# Eicosanoids released into the medium by wild-type mouse primary dermal fibroblasts

Primary dermal fibroblasts from wild-type mice were grown, moved to serum-free medium and scratch-wounded, and the medium was then collected for targeted eicosanoid measurement. Eicosanoids are signalling lipids made from arachidonic acid, which the enzyme cPLA2α releases from membrane phospholipids. Cyclooxygenases turn it into prostaglandins, lipoxygenases into HETEs, and cytochrome P450 enzymes into EETs, 20-HETE and their dihydroxy products.

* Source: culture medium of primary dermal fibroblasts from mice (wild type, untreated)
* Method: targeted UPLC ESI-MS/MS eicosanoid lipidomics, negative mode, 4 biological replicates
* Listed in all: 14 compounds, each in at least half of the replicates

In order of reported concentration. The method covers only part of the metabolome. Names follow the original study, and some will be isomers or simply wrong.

* 20-HETE
* 6-Keto-prostaglandin F1alpha
* PGE2
* Prostaglandin F2alpha
* PGE1
* Prostaglandin A2
* 15-HETE
* TXB2
* 12-HETE
* 14,15-DiHETrE
* 5-HETE
* 11,12-DiHETrE
* 14,15-EET
* 8,9-DiHETrE

These two are the main cyclooxygenase products in this medium. Lipoxygenase products such as 5-HETE and 12-HETE are minor.